Homo sapiens FRAS1-related extracellular matrix protein 2 (FREM2)

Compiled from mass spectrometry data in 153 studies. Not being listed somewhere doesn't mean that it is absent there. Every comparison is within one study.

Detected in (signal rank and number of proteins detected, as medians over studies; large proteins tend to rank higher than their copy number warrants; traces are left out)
retinal pigment epithelium	no. 100 of 7100 (1 study)
D283 Med cells	no. 160 of 9600 (1 study)
craniopharyngioma	no. 110 of 3600 (1 study)
kidney tubulointerstitium	no. 210 of 6800 (1 study)
iPSC-derived retinal pigment epithelium	no. 260 of 7600 (1 study)
thyroid	no. 260 of 1900 (2 studies)
patient-derived glioblastoma cells	no. 660 of 4100 (1 study)
kidney tubules	no. 730 of 5000 (1 study)
GSC456 glioblastoma stem cells	no. 920 of 7000 (1 study)
CHLA-266 cells	no. 670 of 2700 (1 study)
embryoid bodies	no. 880 of 4700 (1 study)
thyroid gland	no. 840 of 4100 (2 studies, 710 to 980)
amniotic fluid	no. 630 of 1700 (2 studies, 540 to 720)
ovarian tumor	no. 1300 of 6400 (1 study)
lymph node	no. 710 of 2000 (1 study)
cardiac organoids	no. 1300 of 6600 (1 study)
urine	no. 750 of 2000 (7 studies, 300 to 1100)
ovarian carcinoma	no. 1200 of 4400 (1 study)
iPSC-derived midbrain progenitor cells	no. 1400 of 6700 (1 study)
iPSC-derived cardioids	no. 1200 of 4600 (1 study)
kidney organoids	no. 1200 of 3800 (2 studies, 400 to 1900)
Ewing sarcoma cells	no. 1600 of 7300 (1 study)
foreskin fibroblasts	no. 1900 of 9000 (1 study)
midbrain organoids	no. 1600 of 6300 (1 study)
skeletal muscle	no. 1300 of 3700 (2 studies, 980 to 1600)
lentoid bodies	no. 2100 of 8700 (1 study)
COR-L24 cells	no. 2200 of 8500 (1 study)
kidney	no. 1600 of 3900 (5 studies, 370 to 1800)
pancreas	no. 2100 of 6200 (1 study)
embryonic stem cells	no. 2400 of 8000 (4 studies, 1000 to 5500)
tumor	no. 2200 of 6200 (1 study)
diffuse intrinsic pontine glioma cells	no. 1900 of 3800 (1 study)
Caco-2 cells	no. 2700 of 7400 (1 study)
bronchoalveolar lavage fluid	no. 1800 of 3200 (2 studies, 1100 to 2600)
MCF-7 cells	no. 2800 of 7300 (10 studies, middle half 2400 to 3400)
Caco-2 cells (Homo sapiens with Severe acute respiratory syndrome coronavirus 2)	no. 3100 of 7400 (1 study)
iPSC-derived podocytes	no. 2300 of 3400 (1 study)
Calu-3 cells	no. 3400 of 7400 (1 study)
iPSC-derived cardiomyocytes	no. 4300 of 11000 (1 study)
choroid plexus organoids	no. 3200 of 6300 (1 study)
induced pluripotent stem cells	no. 3700 of 7800 (11 studies, middle half 2700 to 4500)
Calu-3 cells (Homo sapiens with Severe acute respiratory syndrome coronavirus 2)	no. 3600 of 7400 (1 study)
cerebral organoids	no. 3500 of 6800 (5 studies, 1000 to 3800)
BeWo b30 cells	no. 2700 of 4000 (1 study)
induced hepatocytes	no. 3300 of 5900 (1 study)
H9 embryonic stem cells	no. 2900 of 4600 (1 study)
pancreatic islets	no. 3100 of 4700 (1 study)
hESC-derived organoids	no. 4100 of 7200 (1 study)
HEK293T cells	no. 4200 of 7200 (5 studies, 3000 to 5800)
T-REx-293 cells	no. 5100 of 8900 (1 study)
iPSC-derived neural cells	no. 4900 of 8300 (1 study)
HEK293 cells	no. 4800 of 7700 (7 studies, 3800 to 5500)
exocrine pancreas	no. 4500 of 6700 (1 study)
BT-20 cells	no. 5300 of 8100 (1 study)
HAP1 cells	no. 5400 of 8100 (2 studies, 5000 to 5700)
Flp-In T-REx 293 cells	no. 5500 of 8300 (1 study)
NCI-H660 cells	no. 6200 of 9500 (1 study)

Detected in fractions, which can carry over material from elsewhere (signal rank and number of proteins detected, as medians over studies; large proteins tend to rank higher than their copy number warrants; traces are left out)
glioblastoma cells, culture medium	no. 58 of 2300 (1 study)
MCF-7 cells, extracellular vesicles	no. 88 of 2000 (4 studies, 9 to 310)
MCF-7 cells, culture medium	no. 68 of 580 (1 study)
kidney tubulointerstitium, extracellular matrix-enriched fraction	no. 120 of 1500 (1 study)
HEK293T cells, culture medium	no. 160 of 1600 (1 study)
iPSC-derived cardiomyocytes, culture medium	no. 160 of 1500 (1 study)
HaCaT cells, cell surface	no. 170 of 1100 (1 study)
HEK293 cells, culture medium	no. 200 of 1300 (1 study)
H1703 cells, culture medium	no. 210 of 1100 (1 study)
nasal epithelial cells, mucus	no. 440 of 4000 (1 study)
glomerulus, extracellular matrix-enriched fraction	no. 280 of 1100 (1 study)
HEK293T cells, extracellular vesicles	no. 460 of 2300 (4 studies, 90 to 510)
induced pluripotent stem cells, culture medium	no. 410 of 1600 (1 study)
bronchial epithelial cells, mucus	no. 680 of 4000 (1 study)
T128 cells, cell surface	no. 620 of 2800 (1 study)
Expi293F cells, extracellular vesicles	no. 660 of 2900 (1 study)
kidney organoids, extracellular matrix	no. 730 of 3500 (1 study)
Man-13 embryonic stem cells, culture medium	no. 660 of 2300 (1 study)
urine, extracellular vesicles	no. 790 of 2800 (2 studies, 770 to 800)
HBEC34-KT cells, culture medium	no. 1300 of 5000 (1 study)

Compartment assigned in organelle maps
endoplasmic reticulum lumen (UniProt gives cell membrane)	HEK293 cells
plasma membrane	HEK293 cells

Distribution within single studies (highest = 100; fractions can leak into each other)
PC-3 cells 100, ABC-1 cells 6
LCC2 cells 100, MCF7 cells 50, SK-BR-3 cells 44, HCC1954 cells 25, down to HCC1187 cells 20
MCF7 cells 100, HCC1143 cells 47, CAL-51 cells 37, HCC1419 cells 37, down to MDA-MB-157 cells 17
HCC2157 cells 100, SUM185PE cells 65, MDA-MB-453 cells 55, HCC1599 cells 52, down to BT-549 cells 42
embryoid bodies 100, embryonic stem cells 49, foreskin fibroblasts 47
embryoid bodies 100, embryonic stem cells 29, foreskin fibroblasts 28
COR-L24 cells 100, TT cells 3, KYSE-270 cells 2
fractions of HEK293T cells: microsomes 100, SEC61b-positive ER membrane vesicles 89, whole 41

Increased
embryoid body differentiation vs undifferentiated stem cells, in embryoid bodies differentiated from human H9 embryonic stem cells vs human H9 embryonic stem cells: 2x (n=3)
embryoid body differentiation vs undifferentiated stem cells, in embryoid bodies differentiated from human HS980 embryonic stem cells vs human HS980 embryonic stem cells: 3.4x (n=3)
YRDC knockdown vs control knockdown, both in high threonine medium, in human GSC456 glioblastoma stem cells: 1.5x (n=4)
MFN2-FLAG re-expression vs MFN2 knockout, in human HEK293 cells: 1.7x (n=5)
AOX expression in COX6B1 knockout vs COX6B1 knockout, in human HEK293 cells: 2x (n=3)
chronic heat stress 39 °C for 4 days vs 37 °C, wild type, in human HEK293T cells: 1.7x (n=3)
testosterone, follistatin and myokine cocktail combined vs untreated, in human embryonic stem cell-derived skeletal muscle myotubes (GENEA016 line) differentiated in culture: 1.6x (n=3)
follistatin vs untreated, in human embryonic stem cell-derived skeletal muscle myotubes (GENEA016 line) differentiated in culture: 1.5x (n=3)
iPSC 201B7 vs parental dermal fibroblasts, in human induced pluripotent stem cells 201B7 vs human dermal fibroblasts HDF1388 in culture: quantified only in iPSC (n=3)
day 60 vs day 5 of maturation, wild type, in human iPSC-derived cardiomyocytes: 6.4x (n=3)
day 9 of differentiation vs day 0 iPSCs, in human Ff-I01 iPSCs differentiated into hepatocyte-like cells in 2D culture: 2.8x (n=3)
day 11 of differentiation vs day 0 iPSCs, in human Ff-I01 iPSCs differentiated into hepatocyte-like cells in 2D culture: 8x (n=3)
day 13 of differentiation vs day 0 iPSCs, in human Ff-I01 iPSCs differentiated into hepatocyte-like cells in 2D culture: 15x (n=3)
day 17 of differentiation vs day 0 iPSCs, in human Ff-I01 iPSCs differentiated into hepatocyte-like cells in 2D culture: 1.9x (n=2)
day 21 of differentiation vs day 0 iPSCs, in human Ff-I01 iPSCs differentiated into hepatocyte-like cells in 2D culture: 1.5x (n=3)
pitavastatin (24 h) vs DMSO, in LacZ-expressing cells, in chronically BRAF-inhibitor adapted human K029A melanoma cells: 1.4x (n=3)
Melbourne Medium vs conventional DMEM, both in 2D culture, in human MCF-7 breast cancer cells: 1.9x (n=4)
human plasma-like medium vs conventional DMEM, both in 2D culture, in human MCF-7 breast cancer cells: 2.4x (n=4)
tamoxifen-resistant (TAMR) cells with 4-hydroxytamoxifen vs parental cells in normal medium, in human MCF7 breast cancer cells: 2x (n=3)

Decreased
nsp15 K290A EndoU mutant vs wild-type SARS-CoV-2 (72 h), in human stem cell-derived lung alveolar type II epithelial cells: 1.6x (n=3)
cortical organoids (IDMA medium) vs undifferentiated iPSCs, in 10-week cortical organoids differentiated from human induced pluripotent stem cells vs human induced pluripotent stem cells (UCLiOO017-A-1 line): quantified only in iPSC (n=3)
STM METTL3 inhibitor vs DMSO, in secreted proteins in conditioned medium of cultured human cells: 1.6x (n=4)
DAP5 shRNA knockdown vs non-targeting shRNA, in human H9 embryonic stem cells grown on Matrigel after passage on mouse feeder fibroblasts: 2x (n=4)
neoplastic parenchyma vs histologically healthy acinar parenchyma, in microdissected parenchymal regions of pancreas from pancreatic ductal adenocarcinoma patients: 5.8x (n=9)
STIL vs FOXJ1-negative epithelium, in laser-microdissected epithelial cells from human fallopian tube lesions and high-grade serous carcinoma: 2.6x (n=8)
MFN2 knockout vs wild type, in human HEK293 cells: 2.1x (n=5)
COX6B1 knockout vs wild type, in human HEK293 cells: 1.9x (n=3)
ATP5F1B knockout vs wild type, in human HEK293 cells: 1.7x (n=3)
SDHA knockout vs control, in human HEK293 cells: 2.4x (n=3)
hypoxia (1% O2, 1 week) vs normoxia (21% O2), in human HEK293 wild-type cells: quantified only in Normoxia (n=3)
doxycycline-induced AFG3L2 E408Q vs uninduced (DMSO), in human HEK cells with inducible His-tagged AFG3L2: 1.7x (n=5)
doxycycline-induced SPG7 E409Q vs uninduced (DMSO), in human HEK cells with inducible His-tagged SPG7: 2.8x (n=5)
chronic heat stress 39 °C for 1 day vs 37 °C, Hsp90α knockout, in human HEK293T cells: 1.6x (n=3)
HNF4A DNA-binding domain deletion vs wild type, at day 9, in hepatic progenitor cells (day 9 of differentiation) derived from human embryonic stem cells: quantified only in Day 9 WT (n=4)
HNF4A SUMO consensus motif mutant (K365R, D367A) vs wild type, at day 9, in hepatic progenitor cells (day 9 of differentiation) derived from human embryonic stem cells: 1.8x (n=4)
Ngn2-induced neurons (18 days) vs hiPSCs, in human hiPSC-derived Ngn2-induced neurons vs human hiPSCs: 18x (n=2)
day 1 vs day 0 of neuronal differentiation, in H9 human embryonic stem cells differentiating into induced neurons by NGN2 induction: 1.5x (n=2)
day 2 vs day 0 of neuronal differentiation, in H9 human embryonic stem cells differentiating into induced neurons by NGN2 induction: 1.3x (n=2)
day 4 vs day 0 of neuronal differentiation, in H9 human embryonic stem cells differentiating into induced neurons by NGN2 induction: 1.9x (n=2)
day 6 vs day 0 of neuronal differentiation, in H9 human embryonic stem cells differentiating into induced neurons by NGN2 induction: 1.9x (n=2); this study has 3 more such comparisons
day 7 of neuronal induction vs undifferentiated iPSCs, in human iPSC-derived cells carrying doxycycline-inducible NGN2, cultured feeder-free: quantified only in iPSC (n=3)
day 14 of neuronal induction vs undifferentiated iPSCs, in human iPSC-derived cells carrying doxycycline-inducible NGN2, cultured feeder-free: quantified only in iPSC (n=3)
ML792 (400 nM, 48 h) vs DMSO vehicle, in human ChiPS4 induced pluripotent stem cells: 2.6x (n=4)
day 3 of neuronal differentiation vs undifferentiated iPSCs, in human KOLF2.1J iPSCs differentiated into neurons in culture: 5.8x (n=5)
day 7 of neuronal differentiation vs undifferentiated iPSCs, in human KOLF2.1J iPSCs differentiated into neurons in culture: 9.8x (n=5)
day 10 of neuronal differentiation vs undifferentiated iPSCs, in human KOLF2.1J iPSCs differentiated into neurons in culture: 6.5x (n=5)
day 28 of neuronal differentiation vs undifferentiated iPSCs, in human KOLF2.1J iPSCs differentiated into neurons in culture: 6.2x (n=5)
day 1 vs day 0 of doxycycline-induced NGN3 differentiation, in human NGN3-inducible iPSC-derived neurons (NGN3m line) differentiated in culture: quantified only in Day 0 (n=3)
day 3 vs day 0 of doxycycline-induced NGN3 differentiation, in human NGN3-inducible iPSC-derived neurons (NGN3m line) differentiated in culture: quantified only in Day 0 (n=3)
day 5 vs day 0 of doxycycline-induced NGN3 differentiation, in human NGN3-inducible iPSC-derived neurons (NGN3m line) differentiated in culture: quantified only in Day 0 (n=3)
day 4 of differentiation vs day 0 iPSCs, in human Ff-I01 iPSCs differentiated into hepatocyte-like cells in 2D culture: 1.6x (n=2)
day 34 vs day 22 of differentiation, in kidney organoids differentiated from human induced pluripotent stem cells: 45x (n=3)
FGF2 (24 h) vs control, in human MCF-7 breast cancer cells: 9.2x (n=3)
FGF4 (24 h) vs control, in human MCF-7 breast cancer cells: 15x (n=3)
long-term estrogen-deprived (LTED) vs parental, both serum-starved and unstimulated, in human MCF7 breast cancer cells: 1.6x (n=3)
palbociclib (7 days) vs DMSO, in serum-free culture medium of human MDA-MB-231 breast cancer cells: 1.4x (n=3)
day 3 vs day 0 of neuronal induction, 2D culture, in human ReNcell neural stem cells differentiated into neurons: 2.8x (n=2)
day 8 vs day 0 of neuronal induction, 2D culture, in human ReNcell neural stem cells differentiated into neurons: 2.1x (n=2)
day 18 vs day 0 of neuronal induction, 2D culture, in human ReNcell neural stem cells differentiated into neurons: 2.3x (n=2)
day 3 vs day 0 of neuronal induction, 3D culture, in human ReNcell neural stem cells differentiated into neurons: 1.3x (n=2)
12 h after enzymatic dissociation vs undissociated monolayer, in human induced pluripotent stem cell-derived retinal pigment epithelium monolayers: 4.6x (n=3)
48 h after enzymatic dissociation vs undissociated monolayer, in human induced pluripotent stem cell-derived retinal pigment epithelium monolayers: 5x (n=3)
day 60 vs day 40, in intact dorsal forebrain-enriched telencephalic organoids grown from human H9 embryonic stem cells: 1.8x (n=3)
temozolomide for 3 days vs untreated, in human U251 glioblastoma cells under continuous temozolomide treatment: 1.9x (n=5)
temozolomide for 6 days vs untreated, in human U251 glioblastoma cells under continuous temozolomide treatment: 2.2x (n=5)
CKD stage 3 vs healthy controls, in urine of adult people: 6.7x (n=6)
CKD stage 5 vs healthy controls, in urine of adult people: 10x (n=6)

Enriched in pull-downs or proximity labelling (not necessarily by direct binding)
FLAG-SPSB1 pull-down vs empty vector pull-down, in anti-FLAG pull-downs from human 293FT cells: quantified only in SPSB1 bait (n=4)
furan-biotin BF with NBS oxidation vs DMSO only, in avidin pull-downs from cultured human epithelial cells surface-labelled on ice: quantified only in BF + NBS (n=3)
furan-biotin BF6 with NBS oxidation vs DMSO only, in avidin pull-downs from cultured human epithelial cells surface-labelled on ice: quantified only in BF6 + NBS (n=3)
biotinylated glycoproteins vs non-biotinylated background, TECPR2 mutant cells, in culture medium of human 293T cells: 22x (n=4)
biotinylated glycoproteins vs non-biotinylated background, parental cells, in cell surface of human 293T cells: 160x (n=4)
biotinylated glycoproteins vs non-biotinylated background, TECPR2 mutant cells, in cell surface of human 293T cells: 240x (n=4)
endocytosed biotinylated capture vs control capture, hypoxia, in streptavidin pull-downs from patient-derived glioblastoma culture U3047MG: 6.6x (n=3)
StcE E447D pull-down vs unenriched lysate, in StcE E447D mucin pull-downs from human SK-BR-3 breast cancer cell lysate vs human SK-BR-3 breast cancer cell lysate: 500x (n=3)

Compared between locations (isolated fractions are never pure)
microsomes vs cell lysate, in human HEK293T cells expressing cleavable epitope-tagged SEC61b: 2.4x higher (n=3)